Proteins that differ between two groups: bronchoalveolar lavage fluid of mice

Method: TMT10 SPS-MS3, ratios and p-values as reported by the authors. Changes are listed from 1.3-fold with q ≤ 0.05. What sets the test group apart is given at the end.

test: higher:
Il1rn (Interleukin-1 receptor antagonist protein): 48-fold, q=3e-09; Hist2h2aa1 (Histone H2A type 2-A): 33-fold, q=7e-08; S100a8 (Protein S100-A8): 33-fold, q=7e-08; H4c1 (Histone H4): 30-fold, q=7e-08; Saa3 (Serum amyloid A-3 protein): 29-fold, q=1e-07; H2bc12 (Histone H2B type 1-K): 23-fold, q=2e-06; Camp (Cathelicidin antimicrobial peptide): 22-fold, q=3e-09; Lcn2 (Neutrophil gelatinase-associated lipocalin): 22-fold, q=3e-09; Ngp (Neutrophilic granule protein): 21-fold, q=2e-09; S100a9 (Protein S100-A9): 18-fold, q=4e-09; Mpo (Myeloperoxidase): 18-fold, q=3e-09; Hmgn2 (Non-histone chromosomal protein HMG-17): 17-fold, q=9e-07; H1-4 (Histone H1.4): 15-fold, q=1e-05; H2bc7 (Histone H2B type 1-F/J/L): 15-fold, q=7e-08; Apcs (Serum amyloid P-component): 14-fold, q=0.008; Ncf1 (Neutrophil cytosol factor 1): 14-fold, q=7e-08; Saa1 (Serum amyloid A-1 protein): 13-fold, q=0.001; Cd177 (CD177 antigen): 12-fold, q=1e-06; Mmp8 (Neutrophil collagenase): 12-fold, q=8e-07; Retnlg (Resistin-like gamma): 11-fold, q=5e-05; H1-3 (Histone H1.3): 11-fold, q=1e-06; H2ax (Histone H2AX): 11-fold, q=2e-07; H3c1 (Histone H3.1): 10-fold, q=7e-08.
H1-2 (Histone H1.2): 9.5-fold, q=3e-06; Retnla (Resistin-like alpha): 8.5-fold, q=6e-05; H2az1 (Histone H2A.Z): 8.2-fold, q=9e-07; Pla2g7 (Platelet-activating factor acetylhydrolase): 8.2-fold, q=3e-09; Olfm4 (Olfactomedin-4): 8-fold, q=3e-08; Ncf4 (Neutrophil cytosol factor 4): 7.9-fold, q=0.01; Saa2 (Serum amyloid A-2 protein): 7.8-fold, q=5e-05; Arhgdib (Rho GDP-dissociation inhibitor 2): 7.8-fold, q=3e-08; Marcksl1 (MARCKS-related protein): 7.6-fold, q=0.04; Ltf (Lactotransferrin): 7-fold, q=3e-10; Apobr (Apolipoprotein B receptor): 6.9-fold, q=0.007; Cxcl10 (C-X-C motif chemokine 10): 6.8-fold, q=2e-05; Cd14 (Monocyte differentiation antigen CD14): 6.5-fold, q=3e-07; Orm2 (Alpha-1-acid glycoprotein 2): 6.5-fold, q=0.006; Hmgb2 (High mobility group protein B2): 6.5-fold, q=5e-07; Serpina3n (Serine protease inhibitor A3N): 6.1-fold, q=1e-05; Serpinb1a (Leukocyte elastase inhibitor A): 6-fold, q=3e-09; Adgre5 (Adhesion G protein-coupled receptor E5): 5.9-fold, q=8e-05; Slpi (Antileukoproteinase): 5.9-fold, q=7e-08; Flna (Filamin-A): 5.9-fold, q=1e-07; Rhog (Rho-related GTP-binding protein RhoG): 5.9-fold, q=1e-05; Sell (L-selectin): 5.8-fold, q=2e-07; Mmp9 (Matrix metalloproteinase-9): 5.8-fold, q=0.0001.
Il16 (Pro-interleukin-16): 5.4-fold, q=0.02; Pglyrp1 (Peptidoglycan recognition protein 1): 5.3-fold, q=6e-05; Vim (Vimentin): 4.9-fold, q=1e-05; Lmnb1 (Lamin-B1): 4.8-fold, q=0.0003; Il18bp (Interleukin-18-binding protein): 4.4-fold, q=0.007; H1-1 (Histone H1.1): 4.4-fold, q=5e-05; Actr2 (Actin-related protein 2): 4.3-fold, q=5e-06; Coro1a (Coronin-1A): 4.2-fold, q=0.0002; Cap1 (Adenylyl cyclase-associated protein 1): 4.1-fold, q=5e-06; Itgam (Integrin alpha-M): 3.9-fold, q=0.001; Itgb2 (Integrin beta-2): 3.8-fold, q=0.003; Gbp2 (Guanylate-binding protein 2): 3.8-fold, q=0.001; Rac2 (Ras-related C3 botulinum toxin substrate 2): 3.8-fold, q=0.02; Cyrib (CYFIP-related Rac1 interactor B): 3.8-fold, q=0.007; Arpc2 (Actin-related protein 2/3 complex subunit 2): 3.8-fold, q=0.001; Actc1 (Actin, alpha cardiac muscle 1): 3.8-fold, q=2e-06; H1-5 (Histone H1.5): 3.8-fold, q=4e-05; Macroh2a1 (Core histone macro-H2A.1): 3.6-fold, q=0.002; Ptpn6 (Tyrosine-protein phosphatase non-receptor type 6): 3.6-fold, q=1e-05; Actr3 (Actin-related protein 3): 3.5-fold, q=7e-05; Itih4 (Inter alpha-trypsin inhibitor, heavy chain 4): 3.4-fold, q=4e-05; Fgb (Fibrinogen beta chain): 3.4-fold, q=0.0008; Fgg (Fibrinogen gamma chain): 3.3-fold, q=1e-05.
Tgfbi (Transforming growth factor-beta-induced protein ig-h3): 3.3-fold, q=4e-06; Fstl1 (Follistatin-related protein 1): 3.3-fold, q=0.0001; Thbs1 (Thrombospondin-1): 3.2-fold, q=2e-06; Actb (Actin, cytoplasmic 1): 3.2-fold, q=3e-06; Arpc3 (Actin-related protein 2/3 complex subunit 3): 3.2-fold, q=0.0004; Tkt (Transketolase): 3.2-fold, q=0.0002; Arpc5 (Actin-related protein 2/3 complex subunit 5): 3.2-fold, q=0.0006; C1ra (Complement C1r-A subcomponent): 3.1-fold, q=0.001; Pygl (Glycogen phosphorylase, liver form): 3.1-fold, q=2e-05; Tln1 (Talin-1): 3.1-fold, q=3e-05; Gpi (Glucose-6-phosphate isomerase): 3.1-fold, q=0.0007; Lta4h (Leukotriene A-4 hydrolase): 3.1-fold, q=0.0008; Plek (Pleckstrin): 3.1-fold, q=0.003; H2-K1 (H-2 class I histocompatibility antigen, K-B alpha chain): 3.1-fold, q=0.02; Cfb (Complement factor B): 3-fold, q=1e-07; Arpc1b (Actin-related protein 2/3 complex subunit 1B): 3-fold, q=0.03; Pigr (Polymeric immunoglobulin receptor): 3-fold, q=7e-05; Itih3 (Inter-alpha-trypsin inhibitor heavy chain H3): 2.9-fold, q=0.03; Actbl2 (Beta-actin-like protein 2): 2.9-fold, q=0.001; Capza1 (F-actin-capping protein subunit alpha-1): 2.9-fold, q=0.02; Xdh (Xanthine dehydrogenase/oxidase): 2.9-fold, q=0.002; Capzb (F-actin-capping protein subunit beta): 2.9-fold, q=0.0009; Gda (Guanine deaminase): 2.8-fold, q=0.003.
Lbp (Lipopolysaccharide-binding protein): 2.7-fold, q=0.0001; H2-L (H-2 class I histocompatibility antigen, L-D alpha chain): 2.6-fold, q=0.03; Ncf2 (Neutrophil cytosol factor 2): 2.6-fold, q=0.03; Lcp1 (Plastin-2): 2.6-fold, q=0.001; Aldoa (Fructose-bisphosphate aldolase A): 2.6-fold, q=0.0002; Arpc4 (Actin-related protein 2/3 complex subunit 4): 2.5-fold, q=0.02; Actn1 (Alpha-actinin-1): 2.5-fold, q=0.01; Pgd (6-phosphogluconate dehydrogenase, decarboxylating): 2.5-fold, q=0.006; Eno1 (Alpha-enolase): 2.5-fold, q=0.0005; Cfp (Properdin): 2.5-fold, q=2e-05; Pkm (Pyruvate kinase PKM): 2.4-fold, q=0.007; Vcam1 (Vascular cell adhesion protein 1): 2.4-fold, q=0.04; Lsp1 (Lymphocyte-specific protein 1): 2.4-fold, q=0.01; Pfn1 (Profilin-1): 2.4-fold, q=0.02; Pzp (Pregnancy zone protein): 2.4-fold, q=0.04; Serpina3m (Serine protease inhibitor A3M): 2.4-fold, q=0.01; Rab7a (Ras-related protein Rab-7a): 2.3-fold, q=0.002; Il1r2 (Interleukin-1 receptor type 2): 2.3-fold, q=0.003; Kpnb1 (Importin subunit beta-1): 2.2-fold, q=0.03; Apod (Apolipoprotein D): 2.2-fold, q=0.006; Crp (C-reactive protein): 2.2-fold, q=0.0004; Tubb5 (Tubulin beta-5 chain): 2.2-fold, q=0.0008; Taldo1 (Transaldolase): 2.1-fold, q=0.01.
Vasp (Vasodilator-stimulated phosphoprotein): 2.1-fold, q=0.03; Anxa1 (Annexin A1): 2.1-fold, q=0.03; Fga (Fibrinogen alpha chain): 2-fold, q=0.006; Pnp (Purine nucleoside phosphorylase): 2-fold, q=0.01; Ehd1 (EH domain-containing protein 1): 1.9-fold, q=0.02; Myh9 (Myosin-9): 1.9-fold, q=0.009; Serpina10 (Protein Z-dependent protease inhibitor): 1.8-fold, q=0.004; C3 (Complement C3): 1.8-fold, q=0.001; G6pdx (Glucose-6-phosphate 1-dehydrogenase X): 1.8-fold, q=0.01; Cfh (Complement factor H): 1.7-fold, q=0.03; F13a1 (Coagulation factor XIII A chain): 1.7-fold, q=0.0009; Clu (Clusterin): 1.7-fold, q=0.0002; Gsr (Glutathione reductase, mitochondrial): 1.5-fold, q=0.02; Cpn2 (Carboxypeptidase N subunit 2): 1.5-fold, q=0.04; Csf1r (Macrophage colony-stimulating factor 1 receptor): 1.5-fold, q=0.009.

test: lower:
Aldh1a7 (Aldehyde dehydrogenase, cytosolic 1): 12-fold, q=2e-05; Fabp1 (Fatty acid-binding protein, liver): 11-fold, q=2e-05; Sult1d1 (Sulfotransferase 1 family member D1): 11-fold, q=5e-05; Abhd14b (Putative protein-lysine deacylase ABHD14B): 10-fold, q=5e-06; Aox3 (Aldehyde oxidase 3): 9.6-fold, q=0.01; Ptms (Parathymosin): 9.5-fold, q=1e-07; Cbr2 (Carbonyl reductase [NADPH] 2): 9.4-fold, q=2e-05; Selenbp1 (Methanethiol oxidase): 9.1-fold, q=1e-07; Aldh3a1 (Aldehyde dehydrogenase, dimeric NADP-preferring): 9.1-fold, q=3e-06; Prdx6 (Peroxiredoxin-6): 9.1-fold, q=7e-08; Tppp3 (Tubulin polymerization-promoting protein family member 3): 8.8-fold, q=1e-06; Scgb1c1 (Secretoglobin family 1C member 1): 8.3-fold, q=4e-05; Ces1d (Carboxylesterase 1D): 8.1-fold, q=6e-06; Wfdc2 (WAP four-disulfide core domain protein 2): 7.4-fold, q=7e-08; Bpifb1 (BPI fold-containing family B member 1): 7.4-fold, q=6e-05; Adh7 (All-trans-retinol dehydrogenase [NAD(+)] ADH7): 7.1-fold, q=6e-06.
Aldh1a1 (Aldehyde dehydrogenase 1A1): 7.1-fold, q=4e-06; Scgb1a1 (Uteroglobin): 6.8-fold, q=0.0001; Ldhb (L-lactate dehydrogenase B chain): 6.8-fold, q=2e-05; Sod1 (Superoxide dismutase [Cu-Zn]): 6.5-fold, q=2e-08; Anxa5 (Annexin A5): 6.5-fold, q=1e-07; Sftpb (Pulmonary surfactant-associated protein B): 6.5-fold, q=4e-08; Nbl1 (Neuroblastoma suppressor of tumorigenicity 1): 6.5-fold, q=0.0002; Igfbp6 (Insulin-like growth factor-binding protein 6): 6.5-fold, q=1e-06; Anxa4 (Annexin A4): 6.4-fold, q=0.0002; Sfn (14-3-3 protein sigma): 6.2-fold, q=0.01; Gstp1 (Glutathione S-transferase P 1): 6.1-fold, q=0.002; Tpm1 (Tropomyosin alpha-1 chain): 6.1-fold, q=3e-06; Gsto1 (Glutathione S-transferase omega-1): 6-fold, q=3e-05; Inmt (Indolethylamine N-methyltransferase): 5.9-fold, q=9e-06; Plxdc2 (Plexin domain-containing protein 2): 5.6-fold, q=0.0003; Cst3 (Cystatin-C): 5.3-fold, q=2e-08.
Hspb1 (Heat shock protein beta-1): 5.3-fold, q=0.0004; Mapre1 (Microtubule-associated protein RP/EB family member 1): 5.3-fold, q=0.03; Gsta4 (Glutathione S-transferase A4): 5.2-fold, q=5e-06; Npc2 (NPC intracellular cholesterol transporter 2): 5.2-fold, q=9e-07; Chia (Acidic mammalian chitinase): 5.1-fold, q=0.0009; Alcam (CD166 antigen): 5-fold, q=6e-07; Chad (Chondroadherin): 4.9-fold, q=0.0001; Clic5 (Chloride intracellular channel protein 5): 4.9-fold, q=8e-07; Efemp1 (EGF-containing fibulin-like extracellular matrix protein 1): 4.9-fold, q=4e-05; Ptprm (Receptor-type tyrosine-protein phosphatase mu): 4.8-fold, q=7e-08; Cdh1 (Cadherin-1): 4.8-fold, q=7e-08; Nrp1 (Neuropilin-1): 4.7-fold, q=7e-05; Gstm2 (Glutathione S-transferase Mu 2): 4.6-fold, q=4e-05; Cbr1 (Carbonyl reductase [NADPH] 1): 4.5-fold, q=7e-06; Gns (N-acetylglucosamine-6-sulfatase): 4.5-fold, q=3e-06; Enpep (Glutamyl aminopeptidase): 4.4-fold, q=0.004.
Akr1a1 (Aldo-keto reductase family 1 member A1): 4.4-fold, q=9e-05; Gm2a (Ganglioside GM2 activator): 4.3-fold, q=1e-05; Anxa6 (Annexin A6): 4.2-fold, q=0.003; C5 (Complement C5): 4.2-fold, q=7e-06; Hint1 (Adenosine 5'-monophosphoramidase HINT1): 4.1-fold, q=3e-06; Lamp1 (Lysosome-associated membrane glycoprotein 1): 4.1-fold, q=0.0003; Pebp1 (Phosphatidylethanolamine-binding protein 1): 4-fold, q=0.0003; Bcam (Basal cell adhesion molecule): 4-fold, q=0.05; Acot2 (Acyl-coenzyme A thioesterase 2, mitochondrial): 4-fold, q=0.02; Gstm1 (Glutathione S-transferase Mu 1): 3.9-fold, q=0.0002; Sptan1 (Spectrin alpha chain, non-erythrocytic 1): 3.8-fold, q=0.006; Serpinb6 (Serpin B6): 3.7-fold, q=0.007; Lyz1 (Lysozyme C-1): 3.7-fold, q=0.006; Gss (Glutathione synthetase): 3.6-fold, q=0.009; Lamp2 (Lysosome-associated membrane glycoprotein 2): 3.5-fold, q=4e-05; Gsta3 (Glutathione S-transferase A3): 3.4-fold, q=0.001.
Prdx1 (Peroxiredoxin-1): 3.4-fold, q=8e-05; Calu (Calumenin): 3.4-fold, q=8e-05; Pls3 (Plastin-3): 3.4-fold, q=7e-06; Atp5f1b (ATP synthase F(1) complex catalytic subunit beta, mitochondrial): 3.3-fold, q=0.01; Aga (N(4)-(beta-N-acetylglucosaminyl)-L-asparaginase): 3.3-fold, q=0.01; Dbi (Acyl-CoA-binding protein): 3.3-fold, q=2e-05; Dpysl2 (Dihydropyrimidinase-related protein 2): 3.3-fold, q=2e-06; Rpl23a (Large ribosomal subunit protein uL23): 3.3-fold, q=0.006; Ppic (Peptidyl-prolyl cis-trans isomerase C): 3.2-fold, q=0.0002; Amy2a5 (Pancreatic alpha-amylase 2a5): 3.2-fold, q=0.001; Ftl1 (Ferritin light chain 1): 3.1-fold, q=0.002; Ctsh (Pro-cathepsin H): 3.1-fold, q=0.004; Akr1b1 (Aldo-keto reductase family 1 member B1): 3-fold, q=0.001; Crip2 (Cysteine-rich protein 2): 3-fold, q=0.01; Tgm2 (Protein-glutamine gamma-glutamyltransferase 2): 3-fold, q=6e-06; Asah1 (Acid ceramidase): 3-fold, q=0.01.
Cbr3 (Carbonyl reductase [NADPH] 3): 2.9-fold, q=0.01; Stip1 (Stress-induced-phosphoprotein 1): 2.9-fold, q=0.03; Lyz2 (Lysozyme C-2): 2.9-fold, q=0.006; Ager (Advanced glycosylation end product-specific receptor): 2.8-fold, q=0.001; Cfd (Complement factor D): 2.8-fold, q=0.05; Eif1a (Eukaryotic translation initiation factor 1A): 2.7-fold, q=0.02; Gdi1 (Rab GDP dissociation inhibitor alpha): 2.7-fold, q=0.03; Cstb (Cystatin-B): 2.7-fold, q=0.002; Smpdl3a (Cyclic GMP-AMP phosphodiesterase SMPDL3A): 2.6-fold, q=0.04; Cndp2 (Cytosolic non-specific dipeptidase): 2.6-fold, q=0.005; Tagln2 (Transgelin-2): 2.6-fold, q=0.0009; Park7 (Parkinson disease protein 7 homolog): 2.5-fold, q=0.004; Anxa7 (Annexin A7): 2.5-fold, q=0.02; Igfbp2 (Insulin-like growth factor-binding protein 2): 2.4-fold, q=0.04; Csrp1 (Cysteine and glycine-rich protein 1): 2.4-fold, q=0.006; Idh1 (Isocitrate dehydrogenase [NADP] cytoplasmic): 2.4-fold, q=0.0008.
Cxcl15 (C-X-C motif chemokine 15): 2.3-fold, q=0.02; Ywhae (14-3-3 protein epsilon): 2.3-fold, q=0.003; Ces1c (Carboxylesterase 1C): 2.3-fold, q=0.001; Col4a2 (Collagen alpha-2(IV) chain): 2.3-fold, q=0.003; Ear2 (Eosinophil cationic protein 2): 2.3-fold, q=0.04; Mdh1 (Malate dehydrogenase, cytoplasmic): 2.3-fold, q=0.0002; Ces1 (Liver carboxylesterase 1): 2.3-fold, q=0.0006; F2 (Prothrombin): 2.3-fold, q=0.0002; Arhgdia (Rho GDP-dissociation inhibitor 1): 2.2-fold, q=8e-05; Ttr (Transthyretin): 2.2-fold, q=0.02; Rps27a (Ubiquitin-ribosomal protein eS31 fusion protein): 2.2-fold, q=0.0004; Sod3 (Extracellular superoxide dismutase [Cu-Zn]): 2.1-fold, q=4e-07; Slc39a4 (Zinc transporter ZIP4): 2.1-fold, q=0.002; Dynll1 (Dynein light chain 1, cytoplasmic): 2.1-fold, q=0.002; Man2b1 (Lysosomal alpha-mannosidase): 2.1-fold, q=0.003; Ctsd (Cathepsin D): 2-fold, q=0.009.
Gprc5a (Retinoic acid-induced protein 3): 2-fold, q=0.002; Cmpk1 (UMP-CMP kinase): 2-fold, q=0.02; Glod4 (Glyoxalase domain-containing protein 4): 2-fold, q=0.001; Azgp1 (Zinc-alpha-2-glycoprotein): 1.9-fold, q=0.002; Anxa2 (Annexin A2): 1.9-fold, q=0.04; Tcn2 (Transcobalamin-2): 1.8-fold, q=0.02; Col6a1 (Collagen alpha-1(VI) chain): 1.8-fold, q=0.002; Dpp3 (Dipeptidyl peptidase 3): 1.8-fold, q=0.03; Hspd1 (60 kDa heat shock protein, mitochondrial): 1.8-fold, q=0.003; Pros1 (Vitamin K-dependent protein S): 1.8-fold, q=0.0002; Eef1a1 (Elongation factor 1-alpha 1): 1.8-fold, q=0.009; Sparc (SPARC): 1.8-fold, q=0.03; Gpx3 (Glutathione peroxidase 3): 1.8-fold, q=0.0005; Ppia (Peptidyl-prolyl cis-trans isomerase A): 1.8-fold, q=0.04; Gsn (Gelsolin): 1.7-fold, q=3e-05; Met (Hepatocyte growth factor receptor): 1.7-fold, q=0.01.
Ctss (Cathepsin S): 1.7-fold, q=0.03; Serpinf1 (Pigment epithelium-derived factor): 1.7-fold, q=0.0009; Alb (Albumin): 1.7-fold, q=0.01; Ggh (Gamma-glutamyl hydrolase): 1.7-fold, q=0.003; Anxa3 (Annexin A3): 1.7-fold, q=0.0004; Ifnar2 (Interferon alpha/beta receptor 2): 1.6-fold, q=8e-05; Rnaset2b (Ribonuclease T2-B): 1.6-fold, q=0.03; Dstn (Destrin): 1.6-fold, q=0.02; Lum (Lumican): 1.5-fold, q=0.02; Ctsa (Lysosomal protective protein): 1.5-fold, q=0.04; Ctsb (Cathepsin B): 1.5-fold, q=0.03; Tf (Serotransferrin): 1.5-fold, q=0.004; Ecm1 (Extracellular matrix protein 1): 1.5-fold, q=0.0007; Tmsb4x (Thymosin beta-4): 1.5-fold, q=0.01; Serpind1 (Heparin cofactor 2): 1.4-fold, q=0.007; Ywhah (14-3-3 protein eta): 1.4-fold, q=0.03.

What differed: LPS (48 h) vs unchallenged, mannose receptor knockout mice. Mice lacking the mannose receptor (Mrc1, CD206) received lipopolysaccharide (LPS) into the trachea, and their airways were washed 48 hours later. Unchallenged knockout littermates were washed the same way. The mannose receptor is an endocytic receptor, mainly on macrophages, that takes up glycoproteins and collagens. Intratracheal LPS causes acute lung injury with neutrophil recruitment and leakage of plasma into the airspaces.

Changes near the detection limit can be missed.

Neutrophil granule and cytosolic proteins (S100a8, S100a9, Mpo, Ngp, Camp, Lcn2, Ncf1, Mmp8) and many histones rise strongly. Plasma acute-phase proteins Saa1, Saa3, Apcs and Crp rise too, showing an inflamed, leaky lung. Club-cell and epithelial proteins such as Scgb1a1, Scgb1c1, Bpifb1 and Sftpb fall, which partly reflects dilution of the lavage by incoming cells and plasma.